Title: Anionic polar metabolites in liver of male Wistar rats on a control AIN-93G diet

Livers from male Wistar rats fed a purified AIN-93G diet for four weeks were flash-frozen. Their water-soluble metabolites were analysed by capillary electrophoresis–time-of-flight mass spectrometry in anion mode. This mode detects organic acids, sugar phosphates, nucleotides, coenzyme A esters and redox cofactors.

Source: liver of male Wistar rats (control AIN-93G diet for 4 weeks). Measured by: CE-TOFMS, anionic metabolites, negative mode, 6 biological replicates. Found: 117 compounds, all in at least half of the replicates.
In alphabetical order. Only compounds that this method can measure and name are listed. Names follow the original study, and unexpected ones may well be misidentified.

compound	seen in
2,3-Bisphosphoglyceric acid	6/6
2-Hydroxybutyric acid	6/6
2-Hydroxyglutaric acid	6/6
2-Hydroxyisobutyric acid	6/6
2-Hydroxyvaleric acid	4/6
3'-AMP	6/6
3-Hydroxy-3-methylglutaric acid	4/6
3-Hydroxybutyric acid	6/6
3-Methylbut-2-enoyl-CoA	3/6
3-Phosphoglyceric acid	5/6
3-Sulfinoalanine	6/6
4-Acetamidobutanoic acid	6/6
4-Pyridoxic acid	6/6
6-Phosphogluconic acid	6/6
Acetyl-CoA	6/6
ADP	6/6
ADP-glucose or GDP-fucose	6/6
ADP-ribose	6/6
AICAR	6/6
Allantoic acid	6/6
AMP	6/6
Ascorbic acid	6/6
Aspartyl adenylate	6/6
ATP	6/6
cAMP	5/6
Caproic acid	4/6
CDP	6/6
CDP-choline	6/6
Citric acid	6/6
CMP	6/6
Coenzyme A	6/6
CTP	6/6
dAMP	5/6
dCDP	3/6
dCMP	6/6
Dephospho-CoA	6/6
Dihydroxyacetone phosphate	6/6
dIMP	6/6
dTDP-glucose	6/6
FAD	6/6
FMN	6/6
Formiminoglutamic acid	6/6
Fructose 1,6-bisphosphate	6/6
Fructose 6-phosphate	6/6
Fumaric acid	6/6
Galacturonic acid	6/6
GDP	6/6
GDP-galactose	6/6
GDP-glucose or GDP-mannose	6/6
Glucaric acid	6/6
Gluconic acid	6/6
Glucose 1-phosphate	6/6
Glucose 6-phosphate	6/6
Glucuronic acid	6/6
Glutaric acid	3/6
Glyceraldehyde 3-phosphate	3/6
Glycerol 3-phosphate	6/6
GMP	6/6
GTP	6/6
Gulonic acid	4/6
Hippuric acid	5/6
Homovanillic acid	6/6
Hydrocinnamic acid	3/6
IMP	6/6
Isethionic acid	6/6
Isobutyric acid or Butyric acid	3/6
Isobutyryl-CoA	6/6
Isovalerylalanine or N-Acetylleucine	6/6
Lactic acid	6/6
Lauric acid	6/6
Malic acid	6/6
N-Acetyl-beta-alanine	5/6
N-Acetylalanine	4/6
N-Acetylaspartic acid	6/6
N-Acetylcysteine	6/6
N-Acetylglucosamine 1-phosphate	6/6
N-Acetylglucosamine 6-phosphate	6/6
N-Acetylglutamic acid	6/6
N-Acetylglutamine	6/6
N-Acetylglycine	3/6
N-Acetylneuraminic acid	6/6
N-Glycolylneuraminic acid	6/6
NAD+	6/6
NADH	6/6
NADP+	6/6
NADPH	6/6
Nonanoic acid	6/6
O-Succinylhomoserine	3/6
Octanoyl-CoA	6/6
Pantothenic acid	6/6
Phenylacetylglycine	6/6
Phosphocreatine	6/6
Phosphoenolpyruvic acid	6/6
Phosphoethanolamine	6/6
Phytic acid	6/6
Propionyl-CoA	6/6
PRPP	4/6
Pyroglutamic acid	6/6
Pyrophosphate	5/6
Quinolinic acid	6/6
Ribose 5-phosphate	6/6
Ribulose 5-phosphate	6/6
Sedoheptulose 7-phosphate	6/6
Succinic acid	6/6
Succinyl-CoA or Methylmalonyl-CoA	6/6
Sulfotyrosine	6/6
Tartaric acid	6/6
Thiamine pyrophosphate	6/6
Threonic acid	6/6
UDP	6/6
UDP-glucose or UDP-galactose	6/6
UDP-glucuronic acid	6/6
UMP	6/6
Uric acid	6/6
UTP	6/6
Xanthosine	6/6
Xylulose 5-phosphate	6/6

Intermediates of glycolysis, the pentose phosphate pathway and the citric acid cycle appear alongside nucleotides, NAD(P)(H) and acyl-CoAs. 2,3-Bisphosphoglyceric acid is characteristic of red blood cells and probably reflects blood in the tissue.